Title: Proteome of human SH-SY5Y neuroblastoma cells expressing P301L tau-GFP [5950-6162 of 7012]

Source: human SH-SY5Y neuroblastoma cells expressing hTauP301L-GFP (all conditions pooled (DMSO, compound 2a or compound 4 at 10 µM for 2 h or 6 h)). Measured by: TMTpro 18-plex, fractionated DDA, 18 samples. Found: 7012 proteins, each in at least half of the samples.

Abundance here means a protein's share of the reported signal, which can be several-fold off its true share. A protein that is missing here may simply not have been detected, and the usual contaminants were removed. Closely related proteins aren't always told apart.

5950. SOS2 (Son of sevenless homolog 2) | 2.9 ppm
5951. STN1 (CST complex subunit STN1) | 2.9 ppm
5952. TOM1L2 (TOM1-like protein 2) | 2.9 ppm
5953. NET1 (Neuroepithelial cell-transforming gene 1 protein) | 2.9 ppm
5954. CIAO3 (Cytosolic iron-sulfur assembly component 3) | 2.9 ppm
5955. CWC25 (Pre-mRNA-splicing factor CWC25 homolog) | 2.9 ppm
5956. DROSHA (Ribonuclease 3) | 2.9 ppm
5957. CEP128 (Centrosomal protein of 128 kDa) | 2.9 ppm
5958. RASSF2 (Ras association domain-containing protein 2) | 2.9 ppm
5959. RAP1GAP2 (Rap1 GTPase-activating protein 2) | 2.9 ppm
5960. PAGR1 (PAXIP1-associated glutamate-rich protein 1) | 2.9 ppm
5961. SLC18A3 (Vesicular acetylcholine transporter) | 2.9 ppm
5962. TUBE1 (Tubulin epsilon chain) | 2.9 ppm
5963. ACAD11 (Acyl-CoA dehydrogenase family member 11) | 2.9 ppm
5964. PDSS1 (All trans-polyprenyl-diphosphate synthase PDSS1) | 2.9 ppm
5965. FSIP2 (Fibrous sheath-interacting protein 2) | 2.9 ppm
5966. ZSCAN18 (Zinc finger and SCAN domain-containing protein 18) | 2.9 ppm
5967. PRDM11 (PR domain-containing protein 11) | 2.9 ppm
5968. C4orf46 (Renal cancer differentiation gene 1 protein) | 2.8 ppm
5969. VPS37A (Vacuolar protein sorting-associated protein 37A) | 2.8 ppm
5970. KXD1 (KxDL motif-containing protein 1) | 2.8 ppm
5971. CEP76 (Centrosomal protein of 76 kDa) | 2.8 ppm
5972. IFRD1 (Interferon-related developmental regulator 1) | 2.8 ppm
5973. ABHD5 (1-acylglycerol-3-phosphate O-acyltransferase ABHD5) | 2.8 ppm
5974. TADA2B (Transcriptional adapter 2-beta) | 2.8 ppm
5975. DVL3 (Segment polarity protein dishevelled homolog DVL-3) | 2.8 ppm
5976. CDC7 (Cell division cycle 7-related protein kinase) | 2.8 ppm
5977. VPS13B (Intermembrane lipid transfer protein VPS13B) | 2.8 ppm
5978. FOXO3B (Forkhead box protein O3B) | 2.8 ppm
5979. CNNM4 (Metal transporter CNNM4) | 2.8 ppm
5980. MFF (Mitochondrial fission factor) | 2.8 ppm
5981. TNRC6A (Trinucleotide repeat-containing gene 6A protein) | 2.8 ppm
5982. FBXL16 (F-box/LRR-repeat protein 16) | 2.8 ppm
5983. SCAND1 (SCAN domain-containing protein 1) | 2.8 ppm
5984. DOP1B (Protein DOP1B) | 2.8 ppm
5985. PTS (6-pyruvoyl tetrahydrobiopterin synthase) | 2.8 ppm
5986. PKP4 (Plakophilin-4) | 2.8 ppm
5987. SUMF1 (Formylglycine-generating enzyme) | 2.8 ppm
5988. KLHL26 (Kelch-like protein 26) | 2.8 ppm
5989. DNMBP (Dynamin-binding protein) | 2.8 ppm
5990. SLC25A40 (Mitochondrial glutathione transporter SLC25A40) | 2.8 ppm
5991. CHEK2 (Serine/threonine-protein kinase Chk2) | 2.8 ppm
5992. GPBP1 (Vasculin) | 2.8 ppm
5993. SLIT1 (Slit homolog 1 protein) | 2.8 ppm
5994. ITFG2 (KICSTOR complex protein ITFG2) | 2.8 ppm
5995. SLC8A3 (Sodium/calcium exchanger 3) | 2.8 ppm
5996. BMERB1 (bMERB domain-containing protein 1) | 2.8 ppm
5997. RLIM (E3 ubiquitin-protein ligase RLIM) | 2.8 ppm
5998. SLC38A2 (Sodium-coupled neutral amino acid symporter 2) | 2.8 ppm
5999. TRAF7 (E3 ubiquitin-protein ligase TRAF7) | 2.7 ppm
6000. MEAK7 (MTOR-associated protein MEAK7) | 2.7 ppm
6001. NLGN2 (Neuroligin-2) | 2.7 ppm
6002. MTG2 (Mitochondrial ribosome-associated GTPase 2) | 2.7 ppm
6003. PIAS2 (E3 SUMO-protein ligase PIAS2) | 2.7 ppm
6004. SMARCD3 (SWI/SNF-related matrix-associated actin-dependent regulator of chromatin subfamily D member 3) | 2.7 ppm
6005. POC5 (Centrosomal protein POC5) | 2.7 ppm
6006. SDCCAG8 (Serologically defined colon cancer antigen 8) | 2.7 ppm
6007. PPP1R12B (Protein phosphatase 1 regulatory subunit 12B) | 2.7 ppm
6008. TRIM32 (E3 ubiquitin-protein ligase TRIM32) | 2.7 ppm
6009. GUCY1B1 (Guanylate cyclase soluble subunit beta-1) | 2.7 ppm
6010. ZNF423 (Zinc finger protein 423) | 2.7 ppm
6011. NPRL3 (GATOR1 complex protein NPRL3) | 2.7 ppm
6012. AMBRA1 (Activating molecule in BECN1-regulated autophagy protein 1) | 2.7 ppm
6013. SLC5A6 (Sodium-dependent multivitamin transporter) | 2.7 ppm
6014. SCRN2 (Secernin-2) | 2.7 ppm
6015. TIMM29 (Mitochondrial import inner membrane translocase subunit Tim29) | 2.7 ppm
6016. RAB28 (Ras-related protein Rab-28) | 2.7 ppm
6017. EME1 (Structure-specific endonuclease subunit EME1) | 2.7 ppm
6018. KCTD2 (BTB/POZ domain-containing protein KCTD2) | 2.7 ppm
6019. ANO8 (Anoctamin-8) | 2.7 ppm
6020. SCAI (Protein SCAI) | 2.7 ppm
6021. NCEH1 (Neutral cholesterol ester hydrolase 1) | 2.7 ppm
6022. KIF3C (Kinesin-like protein KIF3C) | 2.7 ppm
6023. RXRA (Retinoic acid receptor RXR-alpha) | 2.7 ppm
6024. TAF1 (Transcription initiation factor TFIID subunit 1) | 2.7 ppm
6025. CPT1C (Palmitoyl thioesterase CPT1C) | 2.6 ppm
6026. WDR19 (WD repeat-containing protein 19) | 2.6 ppm
6027. XYLB (Xylulose kinase) | 2.6 ppm
6028. ABL2 (Tyrosine-protein kinase ABL2) | 2.6 ppm
6029. USP38 (Ubiquitin carboxyl-terminal hydrolase 38) | 2.6 ppm
6030. FOXP1 (Forkhead box protein P1) | 2.6 ppm
6031. TMEM181 (Transmembrane protein 181) | 2.6 ppm
6032. GMEB2 (Glucocorticoid modulatory element-binding protein 2) | 2.6 ppm
6033. TUBGCP5 (Gamma-tubulin complex component 5) | 2.6 ppm
6034. VMP1 (Vacuole membrane protein 1) | 2.6 ppm
6035. LACTB (Serine beta-lactamase-like protein LACTB, mitochondrial) | 2.6 ppm
6036. PARP4 (Protein mono-ADP-ribosyltransferase PARP4) | 2.6 ppm
6037. GET1 (Guided entry of tail-anchored proteins factor 1) | 2.6 ppm
6038. CAB39L (Calcium-binding protein 39-like) | 2.6 ppm
6039. EVL (Ena/VASP-like protein) | 2.6 ppm
6040. ARL10 (ADP-ribosylation factor-like protein 10) | 2.6 ppm
6041. KATNBL1 (KATNB1-like protein 1) | 2.6 ppm
6042. KANSL2 (KAT8 regulatory NSL complex subunit 2) | 2.6 ppm
6043. MITD1 (MIT domain-containing protein 1) | 2.6 ppm
6044. HLA-A (HLA class I histocompatibility antigen, A alpha chain) | 2.6 ppm
6045. UCK1 (Uridine-cytidine kinase 1) | 2.6 ppm
6046. SIX6 (Homeobox protein SIX6) | 2.5 ppm
6047. ERC2 (ERC protein 2) | 2.5 ppm
6048. RWDD2B (RWD domain-containing protein 2B) | 2.5 ppm
6049. ASF1A (Histone chaperone ASF1A) | 2.5 ppm
6050. GULP1 (PTB domain-containing engulfment adapter protein 1) | 2.5 ppm
6051. SLC39A6 (Zinc transporter ZIP6) | 2.5 ppm
6052. TFPT (TCF3 fusion partner) | 2.5 ppm
6053. SPG7 (Mitochondrial inner membrane m-AAA protease component paraplegin) | 2.5 ppm
6054. OSBPL3 (Oxysterol-binding protein-related protein 3) | 2.5 ppm
6055. THTPA (Thiamine-triphosphatase) | 2.5 ppm
6056. ZNF324 (Zinc finger protein 324A) | 2.5 ppm
6057. PWWP2A (PWWP domain-containing protein 2A) | 2.5 ppm
6058. DPY19L1 (Protein C-mannosyl-transferase DPY19L1) | 2.5 ppm
6059. SLC12A4 (Solute carrier family 12 member 4) | 2.5 ppm
6060. CENPQ (Centromere protein Q) | 2.5 ppm
6061. MLLT3 (Protein AF-9) | 2.5 ppm
6062. WDR90 (WD repeat-containing protein 90) | 2.5 ppm
6063. BMP2K (BMP-2-inducible protein kinase) | 2.5 ppm
6064. SLC4A2 (Anion exchange protein 2) | 2.5 ppm
6065. ETV6 (Transcription factor ETV6) | 2.4 ppm
6066. HERPUD1 (Homocysteine-responsive endoplasmic reticulum-resident ubiquitin-like domain member 1 protein) | 2.4 ppm
6067. HROB (Homologous recombination OB-fold protein) | 2.4 ppm
6068. JRK (Jerky protein homolog) | 2.4 ppm
6069. ENDOD1 (Endonuclease domain-containing 1 protein) | 2.4 ppm
6070. TOR3A (Torsin-3A) | 2.4 ppm
6071. MAP3K3 (Mitogen-activated protein kinase kinase kinase 3) | 2.4 ppm
6072. ZBTB1 (Zinc finger and BTB domain-containing protein 1) | 2.4 ppm
6073. PSEN2 (Presenilin-2) | 2.4 ppm
6074. DISP2 (Protein dispatched homolog 2) | 2.4 ppm
6075. IFT172 (Intraflagellar transport protein 172 homolog) | 2.4 ppm
6076. TFDP1 (Transcription factor Dp-1) | 2.4 ppm
6077. CENPT (Centromere protein T) | 2.4 ppm
6078. BANP (Protein BANP) | 2.4 ppm
6079. PDE4DIP (Myomegalin) | 2.4 ppm
6080. ANAPC13 (Anaphase-promoting complex subunit 13) | 2.4 ppm
6081. INPP5A (Inositol polyphosphate-5-phosphatase A) | 2.4 ppm
6082. NFKB2 (Nuclear factor NF-kappa-B p100 subunit) | 2.4 ppm
6083. FAM193A (Protein FAM193A) | 2.4 ppm
6084. TMEM131 (Transmembrane protein 131) | 2.4 ppm
6085. CLCN6 (H(+)/Cl(-) exchange transporter 6) | 2.4 ppm
6086. ERCC5 (DNA excision repair protein ERCC-5) | 2.4 ppm
6087. RPIA (Ribose-5-phosphate isomerase) | 2.4 ppm
6088. FBXW8 (F-box/WD repeat-containing protein 8) | 2.4 ppm
6089. SYNM (Synemin) | 2.4 ppm
6090. ZFPM1 (Zinc finger protein ZFPM1) | 2.4 ppm
6091. PRR3 (Proline-rich protein 3) | 2.4 ppm
6092. ZNHIT1 (Zinc finger HIT domain-containing protein 1) | 2.4 ppm
6093. MIER2 (Mesoderm induction early response protein 2) | 2.4 ppm
6094. CBLB (E3 ubiquitin-protein ligase CBL-B) | 2.4 ppm
6095. ZBTB9 (Zinc finger and BTB domain-containing protein 9) | 2.4 ppm
6096. KIF21B (Kinesin-like protein KIF21B) | 2.4 ppm
6097. MMACHC (Cyanocobalamin reductase / alkylcobalamin dealkylase) | 2.4 ppm
6098. ZMIZ2 (Zinc finger MIZ domain-containing protein 2) | 2.4 ppm
6099. ABCD4 (Lysosomal cobalamin transporter ABCD4) | 2.3 ppm
6100. RTN2 (Reticulon-2) | 2.3 ppm
6101. CANT1 (Soluble calcium-activated nucleotidase 1) | 2.3 ppm
6102. FNIP1 (Folliculin-interacting protein 1) | 2.3 ppm
6103. OIP5 (Protein Mis18-beta) | 2.3 ppm
6104. CDIN1 (CDAN1-interacting nuclease 1) | 2.3 ppm
6105. PTGFRN (Prostaglandin F2 receptor negative regulator) | 2.3 ppm
6106. TMEM167A (Protein kish-A) | 2.3 ppm
6107. AMFR (E3 ubiquitin-protein ligase AMFR) | 2.3 ppm
6108. GFER (FAD-linked sulfhydryl oxidase ALR) | 2.3 ppm
6109. FANCA (Fanconi anemia group A protein) | 2.3 ppm
6110. CCDC77 (Coiled-coil domain-containing protein 77) | 2.3 ppm
6111. ZNF131 (Zinc finger protein 131) | 2.3 ppm
6112. CAMK1 (Calcium/calmodulin-dependent protein kinase type 1) | 2.3 ppm
6113. SP2 (Transcription factor Sp2) | 2.3 ppm
6114. BAG1 (BAG family molecular chaperone regulator 1) | 2.3 ppm
6115. ACOT11 (Acyl-coenzyme A thioesterase 11) | 2.3 ppm
6116. ARLN (Sarcoplasmic/endoplasmic reticulum calcium ATPase regulator ARLN) | 2.3 ppm
6117. CIZ1 (Cip1-interacting zinc finger protein) | 2.3 ppm
6118. NHERF2 (Na(+)/H(+) exchange regulatory cofactor NHE-RF2) | 2.3 ppm
6119. WDR62 (WD repeat-containing protein 62) | 2.3 ppm
6120. ABRAXAS1 (BRCA1-A complex subunit Abraxas 1) | 2.3 ppm
6121. REX1BD (Required for excision 1-B domain-containing protein) | 2.3 ppm
6122. PLEKHA1 (Pleckstrin homology domain-containing family A member 1) | 2.2 ppm
6123. CDR2 (Cerebellar degeneration-related protein 2) | 2.2 ppm
6124. ARHGEF10 (Rho guanine nucleotide exchange factor 10) | 2.2 ppm
6125. PASK (PAS domain-containing serine/threonine-protein kinase) | 2.2 ppm
6126. LRATD1 (Protein LRATD1) | 2.2 ppm
6127. PELI1/PELI3 (E3 ubiquitin-protein ligase pellino homolog 1) | 2.2 ppm
6128. PLSCR3 (Phospholipid scramblase 3) | 2.2 ppm
6129. MMADHC (Cobalamin trafficking protein CblD) | 2.2 ppm
6130. E2F3 (Transcription factor E2F3) | 2.2 ppm
6131. CAMKMT (Calmodulin-lysine N-methyltransferase) | 2.2 ppm
6132. ZBTB12 (Zinc finger and BTB domain-containing protein 12) | 2.2 ppm
6133. JMY (Junction-mediating and -regulatory protein) | 2.2 ppm
6134. PLEKHA6 (Pleckstrin homology domain-containing family A member 6) | 2.2 ppm
6135. PBXIP1 (Pre-B-cell leukemia transcription factor-interacting protein 1) | 2.2 ppm
6136. SIPA1L1 (Signal-induced proliferation-associated 1-like protein 1) | 2.2 ppm
6137. USF1 (Upstream stimulatory factor 1) | 2.2 ppm
6138. TBL1X/TBL1Y (F-box-like/WD repeat-containing protein TBL1X) | 2.2 ppm
6139. INO80E (INO80 complex subunit E) | 2.2 ppm
6140. TEX264 (Testis-expressed protein 264) | 2.2 ppm
6141. MAP4K2 (Mitogen-activated protein kinase kinase kinase kinase 2) | 2.2 ppm
6142. ARNT (Aryl hydrocarbon receptor nuclear translocator) | 2.2 ppm
6143. FBH1 (F-box DNA helicase 1) | 2.2 ppm
6144. CARS2 (Probable cysteine--tRNA ligase, mitochondrial) | 2.2 ppm
6145. CCDC14 (Coiled-coil domain-containing protein 14) | 2.2 ppm
6146. CACNB3 (Voltage-dependent L-type calcium channel subunit beta-3) | 2.2 ppm
6147. PUDP (Pseudouridine-5'-phosphatase) | 2.2 ppm
6148. ZNF189 (Zinc finger protein 189) | 2.2 ppm
6149. ATXN1L (Ataxin-1-like) | 2.2 ppm
6150. SHC3 (SHC-transforming protein 3) | 2.2 ppm
6151. PALS1 (Protein PALS1) | 2.2 ppm
6152. ERCC6 (DNA excision repair protein ERCC-6) | 2.2 ppm
6153. MDM4 (Protein Mdm4) | 2.1 ppm
6154. NCOA3 (Nuclear receptor coactivator 3) | 2.1 ppm
6155. RNF34 (E3 ubiquitin-protein ligase RNF34) | 2.1 ppm
6156. SCHIP1/IQCJ-SCHIP1 (Schwannomin-interacting protein 1) | 2.1 ppm
6157. ZNF414 (Zinc finger protein 414) | 2.1 ppm
6158. WASF3 (Actin-binding protein WASF3) | 2.1 ppm
6159. IFT122 (Intraflagellar transport protein 122 homolog) | 2.1 ppm
6160. PPP1R13L (RelA-associated inhibitor) | 2.1 ppm
6161. DENND5A (DENN domain-containing protein 5A) | 2.1 ppm
6162. SNX18 (Sorting nexin-18) | 2.1 ppm